# Homo sapiens MAP3K12-binding inhibitory protein 1 (MBIP)

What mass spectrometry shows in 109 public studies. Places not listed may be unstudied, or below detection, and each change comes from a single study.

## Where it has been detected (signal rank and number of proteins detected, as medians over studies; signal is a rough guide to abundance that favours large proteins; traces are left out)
- urothelial cells (Homo sapiens with BK polyomavirus)  #2700 of 7500 (1 study)
- colorectal tumor  #3800 of 10000 (1 study)
- renal proximal tubular epithelial cells  #3400 of 7500 (1 study)
- urothelial cells  #3500 of 7500 (1 study)
- A549 cells  #3800 of 8000 (2 studies, 2600 to 4900)
- Flp-In T-REx 293 cells  #4000 of 8300 (1 study)
- KYSE-270 cells  #4000 of 8300 (1 study)
- Huh7 cells  #4600 of 10000 (2 studies, 3100 to 6100)
- cortical organoids  #3200 of 4900 (1 study)
- EBC-1 cells  #3900 of 7100 (1 study)
- BLM cells  #4100 of 7700 (1 study)
- DU145 cells  #3900 of 6200 (2 studies, 3600 to 4100)
- MD55A3 cells  #4400 of 7700 (1 study)
- VL-17A cells  #3900 of 6100 (1 study)
- cancer cell lines  #4300 of 7300 (1 study)
- HEK293 cells  #4600 of 8100 (9 studies, middle half 4000 to 4800)
- iPSC-derived cardiomyocytes  #5400 of 11000 (1 study)
- HAP1 cells  #4600 of 7900 (4 studies, 4400 to 6500)
- fibroblasts (Homo sapiens with Murine respirovirus)  #4400 of 7300 (1 study)
- renal proximal tubular epithelial cells (Homo sapiens with BK polyomavirus)  #4500 of 7500 (1 study)
- SUM159PT cells  #4200 of 6400 (1 study)
- LPS141 cells  #4800 of 8200 (1 study)
- 1321N1 cells  #5500 of 11000 (1 study)
- OCI-Ly1 cells  #4800 of 7900 (1 study)
- NCI-H1975 cells  #4800 of 7900 (1 study)
- fibroblasts  #4600 of 7500 (2 studies, 4400 to 4800)
- HaCaT cells  #4400 of 6600 (1 study)
- SK-MEL-2 cells  #4900 of 8000 (1 study)
- Jurkat cells  #4700 of 7500 (1 study)
- HEK293T cells  #4900 of 7800 (9 studies, middle half 2300 to 5100)
- induced pluripotent stem cells  #4900 of 7800 (4 studies, 4700 to 6300)
- A375 cells  #4900 of 7900 (2 studies, 4200 to 5700)
- iPSC-derived midbrain progenitor cells  #4600 of 6700 (1 study)
- LM2 cells  #4700 of 7100 (1 study)
- iPSC-derived neural cells  #5100 of 8300 (1 study)
- N/TERT-1 keratinocytes  #4700 of 6900 (1 study)
- MDA-MB-468 cells  #5900 of 11000 (1 study)
- D283 Med cells  #5600 of 9600 (1 study)
- RC-K8 cells  #5100 of 7800 (1 study)
- CD4+ T cells  #5000 of 7700 (1 study)
- NCI-H660 cells  #5600 of 9500 (1 study)
- mobilized peripheral blood CD34+ cells  #5200 of 8300 (1 study)
- SK-MEL-147 cells  #5200 of 8000 (1 study)
- Merkel cell carcinoma xenograft tumor (Homo sapiens with Mus musculus)  #6000 of 11000 (1 study)
- IMR-90 cells  #5000 of 7500 (1 study)
- MAST109 cells  #5400 of 8700 (1 study)
- NALM-6 cells  #5300 of 8100 (1 study)
- Mast97 cells  #5500 of 8700 (1 study)
- KCNR cells  #5500 of 8700 (1 study)
- ovarian tumor  #5100 of 7300 (1 study)
- 293T cells  #5200 of 7600 (1 study)
- 293T cells (Homo sapiens with Severe acute respiratory syndrome coronavirus 2)  #5200 of 7600 (1 study)
- T-ALL cells  #5200 of 7500 (1 study)
- A431 cells  #5400 of 8000 (2 studies, 5300 to 5500)
- NCI-H2030 cells  #5400 of 7900 (1 study)
- PC-3 cells  #5800 of 9000 (1 study)
- JJN-3 cells  #5600 of 8400 (1 study)
- leukemic stem/progenitor cells  #5400 of 7800 (1 study)
- LP-1 cells  #5500 of 8100 (1 study)
- HT-1080 cells  #5600 of 8200 (1 study)
- K562 cells  #5500 of 8000 (2 studies, 5200 to 5800)
- lymphoma cell lines  #5900 of 9100 (1 study)
- medulloblastoma  #5600 of 8200 (1 study)
- SH-SY5Y cells  #6100 of 9400 (4 studies, 5000 to 6600)
- medulloblastoma tumor  #5700 of 8300 (1 study)
- MDA-MB-231 cells  #6100 of 9400 (1 study)
- prostate cancer cells  #6200 of 9600 (1 study)
- HCT116 cells  #6300 of 9900 (2 studies, 5200 to 7500)
- LS180 cells  #6800 of 11000 (1 study)
- SK-MEL-28 cells  #6900 of 11000 (1 study)
- SNU-C5 cells (Homo sapiens with Escherichia coli)  #6300 of 9100 (1 study)

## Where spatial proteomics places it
- nucleosol  HCC827 cells, MCF7 cells, NCI-H322 cells
- nucleus  NCI-H1975 cells, NCI-H2009 cells, HEK293 cells

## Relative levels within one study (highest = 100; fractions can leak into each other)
- bone cancer cell lines 100, prostate cancer cell lines 85, endometrium cancer cell lines 74, autonomic ganglia cancer cell lines 68, down to kidney cancer cell lines 41
- CAL-51 cells 100, BT-20 cells 77, HCC38 cells 69, HCC1143 cells 69, down to HCC1419 cells 57
- HPB-ALL cells 100, RPMI-8402 cells 94, ALL-PO cells 86, MOLT-14 cells 83, down to CCRF-HSB-2 cells 35
- KYSE-270 cells 100, COR-L24 cells 37, SU.86.86 cells 22, TT cells 15
- fractions of neural stem cells: nucleus 100, whole 38, cytosol 27

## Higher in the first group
- MG132 vs DMSO in complete medium [human HEK293T cells]: 2.1-fold (n=4)
- MLN4924 vs DMSO in complete medium [human HEK293T cells]: 1.8-fold (n=4)
- MG132 vs DMSO in cysteine-free medium [human HEK293T cells]: 2.5-fold (n=4)
- MLN4924 vs DMSO in cysteine-free medium [human HEK293T cells]: 1.8-fold (n=4)
- MG132 (from 2 h after infection) vs no MG132, in vaccinia virus infection at 12 h [human HFFF-TERT fibroblasts]: 1.9-fold (n=3)
- 8 uM Bortezomib (4 h) vs untreated, proliferative cells [human IMR90 lung fibroblasts]: 1.6-fold (n=4)
- 8 uM Bortezomib (4 h) vs untreated, senescent cells [human IMR90 lung fibroblasts]: 1.7-fold (n=4)
- 8 days vs 0 min of differentiation [human pluripotent stem cells differentiating into cerebral organoids]: 1.4-fold (n=4)

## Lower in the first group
- FLAG-UPF3A overexpression vs wild type [human HEK293 cells]: quantified only in wild type (n=4)
- hypoxia (1% O2, 1 week) vs normoxia (21% O2) [human HEK293 wild-type cells]: 1.8-fold (n=3)
- day 2 vs day 0 of neuronal differentiation [H9 human embryonic stem cells differentiating into induced neurons by NGN2 induction]: 1.3-fold (n=2)
- day 12 vs day 0 of neuronal differentiation [H9 human embryonic stem cells differentiating into induced neurons by NGN2 induction]: 1.4-fold (n=2)
- iPSC-derived endothelial cells (day 21) vs undifferentiated iPSCs [human iPSC-derived endothelial cells vs human induced pluripotent stem cells]: 2.6-fold (n=3)
- differentiation day 3 (72 h) vs proliferating myoblasts (day -1) [immortalized human KM155C25 skeletal muscle satellite cells]: 1.4-fold (n=3)
- differentiation day 4 (96 h) vs proliferating myoblasts (day -1) [immortalized human KM155C25 skeletal muscle satellite cells]: 1.7-fold (n=3)
- 10 nM R1881 vs ethanol vehicle [human LNCaP cells grown in charcoal-stripped serum medium]: 1.8-fold (n=3)
- tamoxifen-resistant (TAMR) vs parental, both serum-starved and unstimulated [human MCF7 breast cancer cells]: 1.6-fold (n=3)
- compound T (48 h) vs DMSO [human NCI-H660 cells]: 1.6-fold (n=3)
- compound T (48 h) vs DMSO [human PC3 cells]: 2.2-fold (n=3)
- day 8 vs day 0 of neuronal induction, 2D culture [human ReNcell neural stem cells differentiated into neurons]: 1.3-fold (n=2)
- day 18 vs day 0 of neuronal induction, 2D culture [human ReNcell neural stem cells differentiated into neurons]: 1.5-fold (n=2)
- MPP8 knockout vs non-targeting control [human SK-N-BE2 neuroblastoma cells expressing Cas9]: quantified only in NTC control (n=3)
- day 60 vs day 40 [intact dorsal forebrain-enriched telencephalic organoids grown from human H9 embryonic stem cells]: 1.3-fold (n=3)

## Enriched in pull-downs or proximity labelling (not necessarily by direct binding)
- PLK1-3HA pull-down vs control pull-down [anti-HA pull-downs from human cultured cells arrested in mitosis with nocodazole and treated with BI-2536]: quantified only in PLK1-3HA (n=6)
- BirA*-ARGLU1 pull-down vs BirA* alone, both vehicle-treated [BioID streptavidin pull-downs of BirA*-ARGLU1 from human Flp-In T-REx 293 cells vs streptavidin pull-downs of BirA* control from human Flp-In T-REx 293 cells]: quantified only in ARGLU1 vehicle (n=2)
- anti-IGF2BP3 pull-down vs control IgG, DMSO vehicle [anti-IGF2BP3 or control IgG immunoprecipitates from human HCT116 cells]: 47-fold (n=3)
- anti-IGF2BP3 pull-down vs control IgG, tunicamycin [anti-IGF2BP3 or control IgG immunoprecipitates from human HCT116 cells]: 57-fold (n=3)
- anti-IGF2BP3 pull-down with RNase wash vs control IgG, DMSO vehicle [anti-IGF2BP3 or control IgG immunoprecipitates from human HCT116 cells]: 51-fold (n=3)
- SH-SZT2 pull-down (starved) vs SH-GFP pull-down [anti-Strep pull-downs from human HEK293 Flp-In T-REx cells inducibly expressing SH-tagged bait]: 9.3-fold (n=6)
- BirA*-CoREST1 pull-down vs BirA*-NLS [streptavidin pull-downs from human HEK293T cells transiently expressing BirA* fusion proteins]: 2.1-fold (n=3)
- BirA*-PHF21A pull-down vs BirA*-NLS [streptavidin pull-downs from human HEK293T cells transiently expressing BirA* fusion proteins]: 4.6-fold (n=3)
- TRMT112-BirA* pull-down vs eGFP-BirA* [BioID streptavidin pull-downs from human HEK293T cells]: quantified only in TRMT112 WT (n=5)
- EZH2 ProtA-TurboID vs IgG control, after DMSO [human NCI-H69 small cell lung cancer cells]: 2.4-fold (n=3)
- anti-PCGF6 pull-down vs rabbit IgG, DMSO-treated cells [RIME pull-downs from human OCI-Ly7 lymphoma cells]: quantified only in PCGF6 DMSO (n=4)
- anti-SUMO2/3 IP vs control IgG IP, in wild-type cells [immunoprecipitates from human U2OS cells]: quantified only in WT SUMO2/3 IP (n=3)
- SUMO2/3 pull-down vs IgG control pull-down, vehicle-treated [RIME chromatin pull-downs from human VCaP cells]: quantified only in SUMO DMSO vehicle (n=3)

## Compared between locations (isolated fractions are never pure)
- nucleus vs cytosol, resting cells [Homo sapiens CD4+ T cells]: 4.2-fold higher (n=3)
- nuclear fraction vs cytoplasmic fraction [Homo sapiens HEK293F cells]: quantified only in nucleus input (n=4)
- nucleus vs whole cell input [human neural stem cells]: 2.6-fold higher (n=4)
- nucleus vs cytosol [human neural stem cells]: 3.6-fold higher (n=4)

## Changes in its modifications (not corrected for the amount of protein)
- S91 phosphorylation (Q9NS73): 30 min anti-IgM stimulation vs unstimulated, both with DMSO solvent [human BL-2 Burkitt lymphoma cells]: 1.3-fold lower (n=2)
- S91 phosphorylation (Q9NS73): 10% serum (10 min) vs untreated [human BT-474 cells]: 2.6-fold lower (n=4)
- S91 phosphorylation (Q9NS73): 10% serum (10 min) vs untreated [human cardiac myocytes (HCM) in culture]: 8.6-fold lower (n=4)
- S91 phosphorylation (Q9NS73): activation for 6 h vs unstimulated [human Jurkat T cells]: 1.7-fold lower (n=3)
- S91 phosphorylation (Q9NS73): 10% serum (10 min) vs untreated [human ML-1 cells]: 5.3-fold lower (n=4)
- S91 phosphorylation (Q9NS73): okadaic acid vs untreated [human retinal pigment epithelial cells]: 1.3-fold lower (n=3)
- S91 phosphorylation (Q9NS73): LB-100 (4 µM, 12 h) vs untreated [human SW-480 colorectal adenocarcinoma cells]: 2.4-fold lower (n=4)